**Protein disulfide-isomerase A4 (Pdia4), Mus musculus (entries 1 to 295 of 591)**

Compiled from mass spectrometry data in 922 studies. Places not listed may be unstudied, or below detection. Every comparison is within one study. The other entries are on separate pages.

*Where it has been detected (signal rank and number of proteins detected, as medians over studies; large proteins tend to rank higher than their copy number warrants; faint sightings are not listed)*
  lung fibroblasts	rank 16 of 7100 (1 study)
  sublingual gland	rank 17 of 3900 (1 study)
  seminal vesicle	rank 9 of 560 (1 study)
  MH22a cells	rank 34 of 6300 (1 study)
  colon epithelium (Mus musculus with Citrobacter rodentium)	rank 44 of 6300 (1 study)
  B16 cells	rank 43 of 5600 (1 study)
  prostate	rank 33 of 3100 (2 studies, 22 to 44)
  lymph node fibroblastic reticular cells	rank 33 of 2800 (1 study)
  B16-F10 cells	rank 56 of 7400 (1 study)
  lineage-negative bone marrow cells	rank 42 of 4000 (1 study)
  KP-1 cells	rank 40 of 3600 (1 study)
  bone marrow-derived dendritic cells (Mus musculus with Murine coronavirus)	rank 34 of 2600 (1 study)
  Hoxb8-FL cells	rank 36 of 2600 (1 study)
  spinal cord neural stem cells	rank 60 of 5400 (1 study)
  spermatocytes	rank 74 of 7000 (1 study)
  skin fibroblasts	rank 65 of 5400 (1 study)
  colon epithelial cells	rank 69 of 4700 (5 studies, 44 to 420)
  peritoneal exudate cells	rank 71 of 4700 (1 study)
  cortical astrocytes	rank 66 of 3900 (2 studies, 35 to 98)
  spleen B cells	rank 88 of 5900 (2 studies, 76 to 99)
  ML-1 cells	rank 98 of 7000 (1 study)
  splenic marginal zone B cells	rank 83 of 4900 (1 study)
  liver sinusoidal endothelial cells	rank 96 of 6500 (1 study)
  B cells	rank 93 of 6000 (3 studies, 28 to 180)
  marginal zone B cells	rank 84 of 4900 (1 study)
  pancreatic beta cells	rank 63 of 2700 (2 studies, 62 to 64)
  cortical cultures (Mus musculus with Human alphaherpesvirus 1)	rank 78 of 4100 (1 study)
  lacrimal gland	rank 47 of 1500 (1 study)
  cancer-associated fibroblasts	rank 96 of 5500 (1 study)
  pulmonary artery smooth muscle cells	rank 62 of 2200 (1 study)
  E0771 cells	rank 100 of 6000 (1 study)
  pancreatic islets	rank 99 of 5500 (7 studies, 9 to 140)
  KPK cells	rank 81 of 3700 (1 study)
  dorsal root ganglion macrophages	rank 58 of 1900 (1 study)
  spinal cord stem cell cultures	rank 95 of 4900 (1 study)
  blood basophils	rank 85 of 3700 (1 study)
  spermatogonia	rank 110 of 5900 (2 studies, 49 to 170)
  LLC cells	rank 110 of 5500 (1 study)
  preosteoclasts	rank 110 of 5600 (1 study)
  fetal liver HSPCs	rank 92 of 3800 (1 study)
  Y1 cells	rank 88 of 3400 (1 study)
  pericytes	rank 110 of 5000 (1 study)
  blood progenitor cells	rank 140 of 8300 (1 study)
  peritoneal mast cells	rank 110 of 4700 (1 study)
  MIN6 cells	rank 120 of 5600 (2 studies, 29 to 210)
  posterior presomitic mesoderm	rank 140 of 7400 (1 study)
  podocytes	rank 120 of 5500 (2 studies, 88 to 150)
  N9 microglia	rank 130 of 6300 (1 study)
  fibroblasts	rank 140 of 6400 (2 studies, 53 to 220)
  cardiac endothelial cells	rank 80 of 2100 (1 study)
  orthotopic ovarian tumor	rank 53 of 930 (1 study)
  anterior presomitic mesoderm	rank 150 of 7500 (1 study)
  somites	rank 150 of 7500 (1 study)
  tenocytes	rank 140 of 6200 (1 study)
  natural killer cells	rank 120 of 4600 (1 study)
  alveolar macrophages	rank 120 of 4000 (1 study)
  proximal colon	rank 140 of 5900 (1 study)
  bone marrow monocytes	rank 120 of 4100 (1 study)
  Paneth cells (Mus musculus with Salmonella enterica)	rank 130 of 4600 (1 study)
  liver endothelial cells	rank 120 of 4100 (1 study)
  hepatoma cells	rank 180 of 8600 (1 study)
  large intestine	rank 170 of 7300 (1 study)
  distal colon	rank 160 of 6000 (1 study)
  colon absorptive progenitor cells	rank 82 of 1600 (1 study)
  lens	rank 110 of 3100 (2 studies, 100 to 120)
  calvarial osteoblasts	rank 140 of 4800 (1 study)
  bone marrow-derived dendritic cells	rank 110 of 2900 (2 studies, 34 to 190)
  NSC-34 cells	rank 160 of 6300 (1 study)
  alveolar type 2 cells	rank 130 of 3700 (1 study)
  glomeruli	rank 210 of 9700 (1 study)
  Paneth cells	rank 140 of 4600 (1 study)
  late 1-cell embryo	rank 160 of 5200 (2 studies, 130 to 190)
  intestinal organoids	rank 150 of 4600 (3 studies, 110 to 490)
  lymph node T cells	rank 190 of 7000 (1 study)
  colon secretory progenitor cells	rank 75 of 1100 (1 study)
  embryo head	rank 190 of 7400 (1 study)
  submandibular gland	rank 140 of 3900 (1 study)
  activated B cells	rank 200 of 7800 (2 studies, 180 to 220)
  LM3 cells	rank 180 of 5800 (1 study)
  epididymal white adipose tissue	rank 160 of 4800 (5 studies, 130 to 540)
  Th2 cells	rank 200 of 7200 (2 studies, 110 to 280)
  CLU177 cells	rank 150 of 4100 (1 study)
  colonic mucus	rank 92 of 1500 (1 study)
  1-cell embryo	rank 110 of 2000 (2 studies, 79 to 130)
  kidney medullary cells	rank 160 of 4200 (1 study)
  spleen	rank 190 of 6100 (13 studies, middle half 65 to 320)
  colon	rank 140 of 3300 (12 studies, middle half 130 to 280)
  ovary	rank 210 of 6900 (2 studies, 120 to 300)
  cortical thymic epithelial cells	rank 140 of 2900 (1 study)
  intestine	rank 200 of 6000 (4 studies, 62 to 660)
  dendritic cells	rank 61 of 560 (1 study)
  small intestine	rank 190 of 5200 (3 studies, 99 to 230)
  tail tendon	rank 120 of 2300 (1 study)
  MII oocytes	rank 160 of 3800 (4 studies, 83 to 220)
  late 2-cell embryo	rank 190 of 5200 (2 studies, 150 to 230)
  embryo	rank 200 of 5400 (2 studies, 190 to 200)
  splenic red pulp macrophages	rank 220 of 6400 (1 study)
  gonadal adipose tissue	rank 220 of 6400 (1 study)
  pancreatic epithelial cells	rank 200 of 5400 (1 study)
  bEnd.3 cells	rank 200 of 5300 (2 studies, 110 to 300)
  MutuDC cells	rank 230 of 6400 (1 study)
  astrocytes	rank 240 of 6800 (2 studies, 110 to 360)
  Neuro-2a cells	rank 210 of 5200 (4 studies, 86 to 330)
  RAW264.7 cells (Mus musculus with Streptococcus suis)	rank 160 of 2800 (1 study)
  small intestine epithelium	rank 190 of 4200 (2 studies)
  colon enterocytes	rank 120 of 1500 (1 study)
  head	rank 230 of 5800 (1 study)
  type II pneumocytes	rank 120 of 1600 (1 study)
  EpH4 cells	rank 130 of 1800 (1 study)
  diaphragm	rank 240 of 6100 (1 study)
  full-grown oocytes	rank 170 of 3200 (2 studies, 93 to 250)
  testis	rank 220 of 5200 (9 studies, middle half 140 to 270)
  liver-recruited macrophages	rank 210 of 4600 (1 study)
  J774A.1 cells	rank 240 of 5900 (1 study)
  neocortex	rank 220 of 5100 (1 study)
  germinal vesicle oocytes	rank 190 of 3800 (2 studies, 150 to 230)
  abscess interface (Mus musculus with Staphylococcus aureus)	rank 150 of 2200 (1 study)
  reprogrammed hepatocytes	rank 200 of 3800 (1 study)
  immortalized bone marrow-derived macrophages	rank 210 of 4400 (5 studies, 92 to 510)
  ileum	rank 130 of 1600 (3 studies, 120 to 140)
  cytotoxic T cells	rank 260 of 6600 (5 studies, 220 to 310)
  metaphase II oocytes	rank 130 of 1600 (1 study)
  pancreatic cancer organoids	rank 230 of 5100 (1 study)
  round spermatids	rank 260 of 6100 (2 studies, 140 to 370)
  colon crypt stem cells	rank 130 of 1600 (1 study)
  lung tumor	rank 230 of 5000 (2 studies, 61 to 400)
  cortical projection neurons	rank 120 of 1400 (1 study)
  oocytes	rank 150 of 2000 (8 studies, middle half 63 to 210)
  2-cell embryo	rank 150 of 1800 (2 studies, 130 to 160)
  pancreas	rank 180 of 2700 (5 studies, 29 to 300)
  liver	rank 220 of 4400 (98 studies, middle half 110 to 350)
  bone marrow inflammatory monocytes	rank 280 of 6700 (1 study)
  spinal cord macrophages	rank 310 of 8400 (1 study)
  IMG microglial cells	rank 300 of 7700 (2 studies, 130 to 470)
  glomerular endothelial cells	rank 220 of 4000 (1 study)
  jejunum	rank 230 of 4500 (4 studies, 76 to 520)
  activated splenocytes	rank 250 of 5000 (1 study)
  NIH-3T3 cells	rank 230 of 4300 (9 studies, middle half 170 to 310)
  hematopoietic stem cells	rank 140 of 1500 (3 studies, 120 to 520)
  osteoclasts	rank 210 of 3400 (1 study)
  dorsal root ganglion	rank 320 of 7900 (3 studies, 77 to 390)
  ileum (Mus musculus with Schistosoma mansoni)	rank 120 of 1100 (1 study)
  visceral adipose tissue	rank 290 of 6300 (2 studies, 140 to 440)
  TtT/GF cells	rank 160 of 2000 (1 study)
  peritoneal macrophages	rank 300 of 6800 (1 study)
  lung adenocarcinoma cells	rank 280 of 5500 (1 study)
  embryonic fibroblasts	rank 260 of 4800 (26 studies, middle half 160 to 440)
  intestinal epithelial cells	rank 320 of 7300 (1 study)
  macrophages	rank 280 of 5500 (2 studies, 180 to 380)
  γδT17 cells	rank 300 of 6100 (1 study)
  cecum	rank 250 of 4200 (1 study)
  AML cells	rank 290 of 5600 (1 study)
  gastruloids	rank 280 of 5000 (1 study)
  neural stem cells	rank 230 of 3600 (4 studies, 95 to 660)
  sperm	rank 250 of 4200 (3 studies, 23 to 280)
  kidney abscess (Mus musculus with Staphylococcus aureus)	rank 180 of 2100 (1 study)
  MPC3 cells	rank 200 of 2500 (1 study)
  mIMCD-3 cells	rank 280 of 5100 (2 studies, 210 to 350)
  granulosa cells	rank 220 of 3200 (1 study)
  brain endothelial cells	rank 220 of 3100 (7 studies, 81 to 260)
  hematopoietic progenitor cells	rank 330 of 6600 (1 study)
  pre-B cells	rank 220 of 3000 (2 studies, 190 to 250)
  cortico-hippocampal neurons	rank 250 of 3800 (1 study)
  cortical cultures	rank 210 of 2700 (2 studies, 85 to 340)
  cardiac outflow tract	rank 320 of 6200 (1 study)
  pluripotent stem cells	rank 350 of 7000 (1 study)
  Th17 cells	rank 280 of 4600 (2 studies, 220 to 350)
  induced regulatory T cells	rank 260 of 3800 (1 study)
  cultured microglia	rank 350 of 7000 (1 study)
  retinal progenitor cells	rank 290 of 4700 (1 study)
  cortical neurons (Mus musculus with West Nile virus)	rank 300 of 4800 (1 study)
  AML12 cells	rank 270 of 4100 (3 studies, 120 to 370)
  mesangial cells	rank 250 of 3500 (1 study)
  trachea	rank 150 of 1300 (1 study)
  forepaw	rank 250 of 3500 (1 study)
  pancreatic cancer cells	rank 360 of 7100 (1 study)
  hepatocytes	rank 260 of 3600 (6 studies, 80 to 400)
  back skin	rank 260 of 3600 (1 study)
  GT1-7 cells	rank 270 of 3700 (1 study)
  lung tumor-derived cells	rank 190 of 1800 (1 study)
  T-cell blasts	rank 290 of 4100 (1 study)
  embryonic stem cells	rank 320 of 4900 (26 studies, middle half 260 to 480)
  gonadal white adipocytes	rank 400 of 7600 (1 study)
  mast cells	rank 380 of 6600 (1 study)
  MEF cells	rank 330 of 5100 (1 study)
  3T3-L1 adipocytes	rank 260 of 3000 (1 study)
  gonadal white adipose tissue	rank 160 of 1000 (1 study)
  mini-oocytes	rank 380 of 6000 (1 study)
  T cells	rank 350 of 5100 (4 studies, 180 to 530)
  stomach	rank 440 of 7700 (3 studies, 280 to 510)
  femur	rank 390 of 6200 (1 study)
  lung neutrophils	rank 320 of 4000 (2 studies, 180 to 450)
  CGR8 cells	rank 390 of 6000 (1 study)
  BV-2 cells	rank 390 of 6000 (5 studies, 77 to 810)
  back skin dermis	rank 220 of 1900 (1 study)
  CD4+ T cells	rank 400 of 6100 (9 studies, middle half 280 to 580)
  forearm bone	rank 410 of 6400 (1 study)
  muscle stem cells	rank 390 of 5900 (2 studies, 350 to 440)
  CD8+ T cells	rank 420 of 6500 (15 studies, middle half 320 to 570)
  lung	rank 370 of 5000 (22 studies, middle half 190 to 500)
  RAW264.7 cells	rank 320 of 3800 (6 studies, 32 to 660)
  monocytic MDSCs	rank 230 of 1900 (1 study)
  cortical GFP-negative cells	rank 340 of 3900 (2 studies, 320 to 360)
  muscle satellite cells	rank 280 of 2700 (1 study)
  4-cell embryo	rank 220 of 1700 (4 studies, 150 to 260)
  primary hepatocytes	rank 380 of 4900 (2 studies, 310 to 450)
  kidney	rank 370 of 4600 (27 studies, middle half 340 to 560)
  subcutaneous adipose tissue	rank 440 of 6200 (2 studies, 350 to 530)
  intestinal dendritic cells	rank 130 of 580 (1 study)
  Ba/F3 cells	rank 390 of 4900 (3 studies, 300 to 540)
  embryonic cerebral cortex	rank 450 of 6200 (2 studies, 440 to 460)
  RIL-175 cells	rank 250 of 1900 (1 study)
  kidney glomerulus	rank 550 of 8800 (1 study)
  bone marrow pro/pre-B cells	rank 380 of 4200 (1 study)
  pelvis	rank 460 of 6100 (1 study)
  gastric epithelial cells	rank 390 of 4400 (1 study)
  Hoxb8 progenitor cells	rank 410 of 4800 (1 study)
  renal proximal tubule cells	rank 270 of 2000 (1 study)
  C2C12 myoblasts	rank 260 of 1700 (1 study)
  lens fiber cells	rank 300 of 2300 (1 study)
  colon (Mus musculus with Citrobacter rodentium)	rank 430 of 4700 (1 study)
  nucleus pulposus	rank 410 of 4300 (1 study)
  BMA3.1A7 cells	rank 470 of 5500 (1 study)
  ear dermis	rank 280 of 2000 (1 study)
  activated T cells	rank 310 of 2300 (1 study)
  preMegE bone marrow progenitors	rank 420 of 4200 (1 study)
  bone marrow neutrophils	rank 400 of 3700 (4 studies, 230 to 580)
  small cell lung cancer cells	rank 510 of 5700 (1 study)
  colon tuft cells	rank 190 of 830 (1 study)
  suprachiasmatic nucleus	rank 260 of 1500 (1 study)
  NCU10K cells	rank 410 of 3600 (1 study)
  bone marrow myeloid cells	rank 120 of 300 (1 study)
  immortalized macrophages	rank 410 of 3400 (2 studies, 400 to 410)
  microglia	rank 530 of 5600 (10 studies, middle half 320 to 600)
  C2C12 cells	rank 560 of 6100 (2 studies, 530 to 580)
  tendon	rank 390 of 3000 (2 studies, 360 to 420)
  calvaria	rank 490 of 4600 (1 study)
  cortical neurons	rank 510 of 4900 (9 studies, middle half 220 to 740)
  periodontal ligament	rank 160 of 500 (1 study)
  Purkinje cells	rank 380 of 2600 (1 study)
  mixed forebrain culture	rank 420 of 3300 (1 study)
  thymus	rank 650 of 7800 (3 studies, 340 to 710)
  primary myoblasts	rank 530 of 5000 (2 studies, 100 to 950)
  preCFU-E bone marrow progenitors	rank 500 of 4400 (1 study)
  heart left ventricle	rank 490 of 4200 (3 studies, 450 to 900)
  lung endothelial cells	rank 230 of 900 (1 study)
  neural retina	rank 600 of 6200 (2 studies, 330 to 860)
  glomerulus	rank 500 of 4200 (5 studies, 160 to 1200)
  prefrontal cortex	rank 580 of 5600 (4 studies, 410 to 670)
  kidney (Mus musculus with Mouse kidney parvovirus)	rank 350 of 2100 (1 study)
  bone marrow-derived macrophages	rank 470 of 3600 (13 studies, middle half 80 to 580)
  C2C12 myotubes	rank 480 of 3700 (4 studies, 410 to 1200)
  neuroblastoma tumor	rank 720 of 8200 (2 studies, 480 to 960)
  naive CD8+ T cells	rank 550 of 4700 (2 studies, 350 to 750)
  subcutaneous white adipose tissue	rank 620 of 6100 (3 studies, 230 to 660)
  skin	rank 410 of 2600 (4 studies, 160 to 1100)
  oocytes and preimplantation embryos	rank 410 of 2600 (1 study)
  hepatocellular carcinoma tumor	rank 270 of 1100 (1 study)
  adipose tissue	rank 660 of 6500 (1 study)
  forebrain excitatory neurons	rank 560 of 4700 (1 study)
  thoracic aorta	rank 540 of 4400 (2 studies, 520 to 560)
  sciatic nerve	rank 660 of 6400 (5 studies, 250 to 800)
  forebrain	rank 570 of 4700 (2 studies, 83 to 1100)
  CT26 cells	rank 380 of 2100 (1 study)
  hippocampal neurons	rank 720 of 7300 (2 studies, 510 to 930)
  LSK hematopoietic stem and progenitor cells	rank 330 of 1500 (1 study)
  inhibitory forebrain neurons	rank 520 of 3800 (1 study)
  aortic arch	rank 380 of 1900 (2 studies, 100 to 660)
  circle of Willis	rank 550 of 4000 (1 study)
  neural progenitor cells	rank 420 of 2400 (3 studies, 200 to 600)
  bone marrow	rank 450 of 2600 (5 studies, 190 to 860)
  leukemia stem cells	rank 690 of 6100 (2 studies, 550 to 840)
  aorta	rank 470 of 2800 (6 studies, 300 to 800)
  thalamus	rank 850 of 8800 (1 study)
  muscle	rank 560 of 3500 (2 studies, 290 to 820)
  hippocampal slice culture	rank 400 of 1800 (1 study)
  8-cell embryo	rank 410 of 1900 (4 studies, 220 to 580)
  ventral tegmental area	rank 540 of 3200 (1 study)
  spleen T cells	rank 550 of 3300 (1 study)
  iKras PDAC cells	rank 680 of 5100 (1 study)
  kidney tubules	rank 760 of 6100 (2 studies, 700 to 830)
  mammary xenograft tumor (Homo sapiens with Mus musculus)	rank 890 of 8100 (1 study)
  synovial fluid	rank 440 of 2000 (1 study)
  hippocampal CA pyramidal cell layer	rank 610 of 3800 (1 study)
  aortic root	rank 500 of 2400 (1 study)
  Hepa 1-6 cells	rank 790 of 6100 (2 studies, 580 to 1000)
  Renca cells	rank 310 of 920 (1 study)
  cecal submucosal edema	rank 470 of 2100 (1 study)
  Hoxb8-derived macrophages	rank 690 of 4300 (1 study)
  myeloid-derived suppressor cells	rank 200 of 340 (1 study)
  bone marrow-derived macrophages (Mus musculus with Mycobacterium avium)	rank 500 of 2100 (1 study)
  cochlea	rank 400 of 1300 (1 study)
  quadriceps muscle	rank 620 of 3100 (3 studies, 320 to 2200)
  blastocyst	rank 720 of 4200 (5 studies, 390 to 800)
  cultured hippocampal neurons	rank 740 of 4400 (1 study)